== Proteome of wild-type mouse heart [1-231 of 3932] ==

Whole hearts from wild-type mice were digested, labelled with isobaric TMT tags and analysed by mass spectrometry. These animals are the control littermates for a malonyl-CoA decarboxylase knockout, in a study of whether lysine acylation of mitochondrial proteins affects heart energy metabolism.

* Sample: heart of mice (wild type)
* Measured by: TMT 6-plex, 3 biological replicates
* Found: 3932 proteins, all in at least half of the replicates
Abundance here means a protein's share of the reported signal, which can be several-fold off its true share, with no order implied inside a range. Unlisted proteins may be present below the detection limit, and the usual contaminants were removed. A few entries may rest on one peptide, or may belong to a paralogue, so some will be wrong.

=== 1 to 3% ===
* Myh6 – Myosin-6

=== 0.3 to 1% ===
* Acaa2 – 3-ketoacyl-CoA thiolase, mitochondrial
* Acadm – Medium-chain specific acyl-CoA dehydrogenase, mitochondrial
* Acadvl – Very long-chain specific acyl-CoA dehydrogenase, mitochondrial
* Acat1 – Acetyl-CoA acetyltransferase, mitochondrial
* Aco2 – Aconitate hydratase, mitochondrial
* Acsl1 – Long-chain-fatty-acid--CoA ligase 1
* Actn2 – Alpha-actinin-2
* Ahnak – AHNAK nucleoprotein (desmoyokin)
* Anxa6 – Annexin A6
* Atp5f1b – ATP synthase F(1) complex catalytic subunit beta, mitochondrial
* Atp5pd – ATP synthase peripheral stalk subunit d, mitochondrial
* Ckm – Creatine kinase M-type
* Ckmt2 – Creatine kinase S-type, mitochondrial
* Des – Desmin
* Dmd – Dystrophin
* Dsp – Desmoplakin
* Etfa – Electron transfer flavoprotein subunit alpha, mitochondrial
* Fabp3 – Fatty acid-binding protein, heart
* Fh – Fumarate hydratase, mitochondrial
* Got2 – Aspartate aminotransferase, mitochondrial
* Hadh – Hydroxyacyl-coenzyme A dehydrogenase, mitochondrial
* Hadha – Trifunctional enzyme subunit alpha, mitochondrial
* Hadhb – Trifunctional enzyme subunit beta, mitochondrial
* Hspa9 – Stress-70 protein, mitochondrial
* Hspd1 – 60 kDa heat shock protein, mitochondrial
* Hspg2 – Basement membrane-specific heparan sulfate proteoglycan core protein
* Idh2 – Isocitrate dehydrogenase [NADP], mitochondrial
* Idh3a – Isocitrate dehydrogenase
* Lrpprc – Leucine-rich PPR motif-containing protein, mitochondrial
* Mb – Myoglobin
* Mdh1 – Malate dehydrogenase, cytoplasmic
* Mdh2 – Malate dehydrogenase, mitochondrial
* Myl2 – Myosin regulatory light chain 2, ventricular/cardiac muscle isoform
* Myom1 – Myomesin-1
* Myom2 – Myomesin 2
* Ndufs1 – NADH-ubiquinone oxidoreductase 75 kDa subunit, mitochondrial
* Nebl – Nebulette
* Nnt – NAD(P) transhydrogenase, mitochondrial
* Ogdh – 2-oxoglutarate dehydrogenase complex component E1
* Pdha1 – Pyruvate dehydrogenase E1 component subunit alpha, somatic form, mitochondrial
* Pgk1 – Phosphoglycerate kinase 1
* Plec – Plectin
* Pygm – Glycogen phosphorylase, muscle form
* Ryr2 – Ryanodine receptor 2
* Sdha – Succinate dehydrogenase [ubiquinone] flavoprotein subunit, mitochondrial
* Slc25a4 – ADP/ATP translocase 1
* Srl – Sarcalumenin
* Tnni3 – Troponin I, cardiac muscle
* Tnnt2 – Troponin T, cardiac muscle
* Ttn – Titin
* Vcl – Vinculin

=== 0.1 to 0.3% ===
* Acad12 – Acyl-Coenzyme A dehydrogenase family, member 12
* Acadl – Long-chain-specific acyl-CoA dehydrogenase, mitochondrial
* Acads – Short-chain specific acyl-CoA dehydrogenase, mitochondrial
* Acox1 – Peroxisomal acyl-coenzyme A oxidase 1
* Acss1 – Acetyl-coenzyme A synthetase 2-like, mitochondrial
* Agl – Amylo-1,6-glucosidase, 4-alpha-glucanotransferase
* Aifm1 – Apoptosis-inducing factor 1, mitochondrial
* Ak1 – Adenylate kinase isoenzyme 1
* Akr1b1 – Aldo-keto reductase family 1 member B1
* Aldh2 – Aldehyde dehydrogenase, mitochondrial
* Aldh4a1 – Delta-1-pyrroline-5-carboxylate dehydrogenase, mitochondrial
* Aldh6a1 – Methylmalonate-semialdehyde/malonate-semialdehyde dehydrogenase [acylating], mitochondrial
* Aldoa – Fructose-bisphosphate aldolase A
* Anxa5 – Annexin A5
* Apoa1 – Apolipoprotein A-I
* Atp1a1 – Sodium/potassium-transporting ATPase subunit alpha-1
* Atp5me – ATP synthase F(0) complex subunit e, mitochondrial
* Atp5pb – ATP synthase peripheral stalk subunit b, mitochondrial
* Atp5pf – ATP synthase peripheral stalk subunit F6, mitochondrial
* Atp5po – ATP synthase peripheral stalk subunit OSCP, mitochondrial
* Bdh1 – D-beta-hydroxybutyrate dehydrogenase, mitochondrial
* C3 – Complement C3
* Casq2 – Calsequestrin-2
* Cavin1 – Caveolae-associated protein 1
* Chchd3 – MICOS complex subunit Mic19
* Cltc – Clathrin heavy chain
* Coq8a – Atypical kinase COQ8A, mitochondrial
* Cox4i1 – Cytochrome c oxidase subunit 4 isoform 1, mitochondrial
* Cox5a – Cytochrome c oxidase subunit 5A, mitochondrial
* Cox5b – Cytochrome c oxidase subunit 5B, mitochondrial
* Cox6b1 – Cytochrome c oxidase subunit 6B1
* Cox6c – Cytochrome c oxidase subunit 6C
* Cpt1b – Carnitine O-palmitoyltransferase 1, muscle isoform
* Cpt2 – Carnitine O-palmitoyltransferase 2, mitochondrial
* Crat – Carnitine O-acetyltransferase
* Cryab – Alpha-crystallin B chain
* Cs – Citrate synthase, mitochondrial
* Csrp3 – Cysteine and glycine-rich protein 3
* Cyc1 – Cytochrome c1, heme protein, mitochondrial
* Cycs – Cytochrome c, somatic
* Dbt – Lipoamide acyltransferase component of branched-chain alpha-keto acid dehydrogenase complex, mitochondrial
* Decr1 – 2,4-dienoyl-CoA reductase [(3E)-enoyl-CoA-producing], mitochondrial
* Dlat – Dihydrolipoyllysine-residue acetyltransferase component of pyruvate dehydrogenase complex, mitochondrial
* Dld – Dihydrolipoyl dehydrogenase, mitochondrial
* Dlst – Dihydrolipoyllysine-residue succinyltransferase component of 2-oxoglutarate dehydrogenase complex, mitochondrial
* Dync1h1 – Cytoplasmic dynein 1 heavy chain 1
* Ech1 – Delta(3,5)-Delta(2,4)-dienoyl-CoA isomerase, mitochondrial
* Echs1 – Enoyl-CoA hydratase, mitochondrial
* Eci1 – Enoyl-CoA delta isomerase 1, mitochondrial
* Eci2 – Enoyl-CoA delta isomerase 2
* Eef1a2 – Elongation factor 1-alpha 2
* Eef2 – Elongation factor 2
* Eno3 – Beta-enolase
* Ephx2 – Bifunctional epoxide hydrolase 2
* Etfb – Electron transfer flavoprotein subunit beta
* Etfdh – Electron transfer flavoprotein-ubiquinone oxidoreductase, mitochondrial
* Fabp4 – Fatty acid-binding protein, adipocyte
* Fbn1 – Fibrillin-1
* Fhl2 – Four and a half LIM domains protein 2
* Flnc – Filamin-C
* Gatd3 – Glutamine amidotransferase-like class 1 domain-containing protein 3, mitochondrial
* Glud1 – Glutamate dehydrogenase 1, mitochondrial
* Got1 – Aspartate aminotransferase, cytoplasmic
* Gpi – Glucose-6-phosphate isomerase
* Gstm1 – Glutathione S-transferase Mu 1
* Gsto1 – Glutathione S-transferase omega-1
* H4c1 – Histone H4
* Hibch – 3-hydroxyisobutyryl-CoA hydrolase, mitochondrial
* Hk1 – Hexokinase-1
* Hk2 – Hexokinase-2
* Hnrnpu – Heterogeneous nuclear ribonucleoprotein U
* Hpx – Hemopexin
* Hsdl2 – Hydroxysteroid dehydrogenase-like protein 2
* Hsp90ab1 – Heat shock protein HSP 90-beta
* Hsp90b1 – Endoplasmin
* Hspa4 – Heat shock 70 kDa protein 4
* Hspa5 – Endoplasmic reticulum chaperone BiP
* Hspa8 – Heat shock cognate 71 kDa protein
* Hspe1 – 10 kDa heat shock protein, mitochondrial
* Iars2 – Isoleucine--tRNA ligase, mitochondrial
* Idh1 – Isocitrate dehydrogenase [NADP] cytoplasmic
* Idh3b – Isocitrate dehydrogenase
* Idh3g – Isocitrate dehydrogenase [NAD] subunit gamma 1, mitochondrial
* Ivd – Isovaleryl-CoA dehydrogenase, mitochondrial
* Lama2 – Laminin subunit alpha-2
* Lamb1 – Laminin subunit beta-1
* Lamc1 – Laminin subunit gamma-1
* Ldb3 – LIM domain-binding protein 3
* Ldha – L-lactate dehydrogenase
* Ldhb – L-lactate dehydrogenase B chain
* Letm1 – Mitochondrial proton/calcium exchanger protein
* Lmna – Prelamin-A/C
* Lonp1 – Lon protease homolog, mitochondrial
* Macrod1 – ADP-ribose glycohydrolase MACROD1
* Mccc1 – Methylcrotonoyl-CoA carboxylase subunit alpha, mitochondrial
* Mccc2 – Methylcrotonoyl-CoA carboxylase beta chain, mitochondrial
* Msn – Moesin
* Mtco2 – Cytochrome c oxidase subunit 2
* Mug1 – Murinoglobulin-1
* Myh9 – Myosin-9
* Myl3 – Myosin light chain 3
* Myoz2 – Myozenin-2
* Naca – Nascent polypeptide-associated complex subunit alpha, muscle-specific form
* Ncl – Nucleolin
* Ndufa10 – NADH dehydrogenase [ubiquinone] 1 alpha subcomplex subunit 10, mitochondrial
* Ndufa4 – Cytochrome c oxidase subunit NDUFA4
* Ndufa6 – NADH dehydrogenase [ubiquinone] 1 alpha subcomplex subunit 6
* Ndufa7 – NADH dehydrogenase [ubiquinone] 1 alpha subcomplex subunit 7
* Ndufa9 – NADH dehydrogenase [ubiquinone] 1 alpha subcomplex subunit 9, mitochondrial
* Ndufab1 – Acyl carrier protein, mitochondrial
* Ndufs2 – NADH dehydrogenase [ubiquinone] iron-sulfur protein 2, mitochondrial
* Ndufs3 – NADH dehydrogenase [ubiquinone] iron-sulfur protein 3, mitochondrial
* Ndufs8 – NADH dehydrogenase [ubiquinone] iron-sulfur protein 8, mitochondrial
* Ndufv1 – NADH dehydrogenase [ubiquinone] flavoprotein 1, mitochondrial
* Ndufv2 – NADH dehydrogenase [ubiquinone] flavoprotein 2, mitochondrial
* Nid1 – Nidogen-1
* Nipsnap2 – Glioblastoma amplified sequence
* Npepps – Puromycin-sensitive aminopeptidase
* Ogdhl – Oxoglutarate dehydrogenase-like
* Opa1 – Dynamin-like GTPase OPA1, mitochondrial
* Oxct1 – Succinyl-CoA:3-ketoacid coenzyme A transferase 1, mitochondrial
* P4hb – Protein disulfide-isomerase
* Pcca – Propionyl-CoA carboxylase alpha chain, mitochondrial
* Pdhb – Pyruvate dehydrogenase E1 component subunit beta, mitochondrial
* Pdia3 – Protein disulfide-isomerase A3
* Pfkm – ATP-dependent 6-phosphofructokinase, muscle type
* Pgam2 – Phosphoglycerate mutase 2
* Pgm1 – Phosphoglucomutase-1
* Phb2 – Prohibitin-2
* Pkp2 – Plakophilin-2
* Plin4 – Perilipin-4
* Ppia – Peptidyl-prolyl cis-trans isomerase A
* Prdx1 – Peroxiredoxin-1
* Prdx2 – Peroxiredoxin-2
* Prdx5 – Peroxiredoxin-5, mitochondrial
* Pygb – Glycogen phosphorylase, brain form
* Pzp – Pregnancy zone protein
* Rpl4 – Large ribosomal subunit protein uL4
* Scp2 – Sterol carrier protein 2
* Sdhb – Succinate dehydrogenase [ubiquinone] iron-sulfur subunit, mitochondrial
* Slc25a11 – Mitochondrial 2-oxoglutarate/malate carrier protein
* Slc25a12 – Electrogenic aspartate/glutamate antiporter SLC25A12, mitochondrial
* Slc25a13 – Electrogenic aspartate/glutamate antiporter SLC25A13, mitochondrial
* Slc25a3 – MCG10343, isoform CRA_b
* Sod2 – Superoxide dismutase [Mn], mitochondrial
* Stip1 – Stress-induced-phosphoprotein 1
* Sucla2 – Succinate--CoA ligase [ADP-forming] subunit beta, mitochondrial
* Suclg1 – Succinate--CoA ligase [ADP/GDP-forming] subunit alpha, mitochondrial
* Suclg2 – Succinate--CoA ligase [GDP-forming] subunit beta, mitochondrial
* Tln1 – Talin-1
* Tln2 – Talin-2
* Tnnc1 – Troponin C, slow skeletal and cardiac muscles
* Tpi1 – Triosephosphate isomerase
* Tpm1 – Tropomyosin alpha-1 chain
* Trap1 – Heat shock protein 75 kDa, mitochondrial
* Trim72 – Tripartite motif-containing protein 72
* Tufm – Elongation factor Tu, mitochondrial
* Uba1 – Ubiquitin-like modifier-activating enzyme 1
* Ugp2 – UTP--glucose-1-phosphate uridylyltransferase
* Uqcrb – Cytochrome b-c1 complex subunit 7
* Uqcrc1 – Cytochrome b-c1 complex subunit 1, mitochondrial
* Uqcrc2 – Cytochrome b-c1 complex subunit 2, mitochondrial
* Uqcrfs1 – Cytochrome b-c1 complex subunit Rieske, mitochondrial
* Vcp – Transitional endoplasmic reticulum ATPase
* Vdac1 – Non-selective voltage-gated ion channel VDAC1
* Vdac2 – Non-selective voltage-gated ion channel VDAC2
* Vdac3 – Non-selective voltage-gated ion channel VDAC3
* Vim – Vimentin
* Wdr1 – WD repeat-containing protein 1
* Ywhae – 14-3-3 protein epsilon

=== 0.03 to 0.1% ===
* Anxa2 – Annexin A2
* Calr – Calreticulin
* Ctnna1 – Catenin alpha-1
* Ehd2 – EH domain-containing protein 2
* Jup – Junction plakoglobin
* Ndufa13 – NADH dehydrogenase [ubiquinone] 1 alpha subcomplex subunit 13
* Pccb – Propionyl-CoA carboxylase beta chain, mitochondrial
* Samm50 – Sorting and assembly machinery component 50 homolog
* Selenbp1 – Methanethiol oxidase

Cardiac myosin heavy chain (Myh6) leads the list, followed by myoglobin and enzymes of mitochondrial fatty acid oxidation, the TCA cycle and ATP synthase, consistent with the heart's reliance on oxidative metabolism of fats. Sarcomeric proteins such as cardiac troponins, alpha-actinin-2 and the myomesins are also prominent.